# Rattus norvegicus Fabp4, Fatty acid-binding protein, adipocyte [P70623]

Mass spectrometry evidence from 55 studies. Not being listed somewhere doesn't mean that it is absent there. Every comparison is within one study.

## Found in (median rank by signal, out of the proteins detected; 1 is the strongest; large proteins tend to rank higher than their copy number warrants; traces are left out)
skeletal muscle — no. 94 of 2600 (2 studies, 94 to 95)
left ventricle — no. 150 of 5400 (1 study)
skin — no. 60 of 780 (1 study)
heart left ventricle — no. 130 of 3000 (6 studies, 90 to 350)
right atrium — no. 170 of 5700 (1 study)
right ventricle — no. 150 of 3200 (2 studies, 120 to 180)
left atrium — no. 210 of 5600 (1 study)
spleen — no. 140 of 2600 (1 study)
heart ventricle — no. 150 of 2100 (1 study)
NR8383 cells — no. 200 of 3700 (2 studies, 150 to 250)
heart — no. 160 of 2100 (12 studies, middle half 96 to 210)
muscle — no. 150 of 1400 (1 study)
thymus — no. 300 of 3800 (1 study)
NR8383 macrophages — no. 180 of 1300 (1 study)
tibialis anterior muscle — no. 200 of 640 (1 study)
submandibular gland — no. 600 of 4700 (1 study)
bronchoalveolar lavage fluid — no. 200 of 470 (1 study)
plantaris muscle — no. 310 of 1100 (1 study)
tendon — no. 140 of 220 (1 study)
colon — no. 420 of 1800 (1 study)
gastrocnemius muscle — no. 220 of 400 (1 study)
kidney — no. 850 of 4000 (6 studies, 130 to 1300)
testis — no. 830 of 2900 (2 studies, 81 to 1600)
trigeminal ganglion — no. 1100 of 4800 (1 study)
lung — no. 1200 of 5100 (3 studies, 270 to 1400)
bone marrow mesenchymal stromal cells — no. 1500 of 7300 (1 study)
biotube graft — no. 690 of 1600 (1 study)
ovary — no. 860 of 2400 (1 study)
cochlea — no. 880 of 2000 (1 study)
liver — no. 1600 of 3900 (4 studies, 280 to 3100)
cardiomyocyte-neuron co-culture — no. 1600 of 2500 (1 study)
cardiomyocytes — no. 2500 of 4700 (2 studies, 1400 to 3600)
spinal cord — no. 2700 of 5100 (2 studies, 650 to 4800)
brain — no. 3400 of 5500 (2 studies, 1800 to 5000)
Sertoli cells — no. 3000 of 4400 (1 study)

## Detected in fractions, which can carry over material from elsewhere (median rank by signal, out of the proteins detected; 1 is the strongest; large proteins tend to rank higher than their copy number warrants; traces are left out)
NR8383 macrophages, culture medium — no. 100 of 540 (1 study)
NR8383 cells, culture medium — no. 110 of 450 (1 study)

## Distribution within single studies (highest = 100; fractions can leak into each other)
heart 100, skeletal muscle 68, testis 33, spleen 22, down to liver 1
skeletal muscle 100, kidney 12, lung 4, testis 1
microvascular fragment spheroids 100, angiotumoroids 23

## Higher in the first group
hippocampus of young (1.5-month-old) male rats; NHE6 knockout vs wild type: 1.4-fold (n=7)
hippocampus of 8.5-month-old male rats; NHE6 knockout vs wild type: 2.3-fold (n=7)
primary liver sinusoidal endothelial cells from male Sprague Dawley rats, cultured on collagen; dexamethasone vs untreated, both at 24 h: 2.5-fold (n=3)
primary liver sinusoidal endothelial cells from male Sprague Dawley rats, cultured on collagen; dexamethasone plus IL-1β vs IL-1β alone, at 24 h: 2.6-fold (n=3)

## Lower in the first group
angiotumoroids of primary rat breast tumor cells co-cultured with adipose-derived microvascular fragments in low-attachment culture vs spheroids of rat adipose-derived microvascular fragments grown in low-attachment culture; angiotumoroid (tumor cells plus microvascular fragments) vs microvascular fragment spheroid: 4.1-fold (n=4)

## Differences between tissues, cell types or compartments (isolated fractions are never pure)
Rattus norvegicus; kidney vs lung: 4-fold higher (n=8, technical repeats)
heart tissue of rats; left atrium vs left ventricle: 2.2-fold lower (n=3)
Rattus norvegicus; lung vs kidney: 3.6-fold lower (n=4)
Rattus norvegicus; skeletal muscle vs liver, both fresh frozen: quantified only in muscle frozen (n=4)
Rattus norvegicus; leg muscle vs kidney: 9.1-fold higher (n=4)
Rattus norvegicus; testis vs kidney: 16-fold lower (n=4)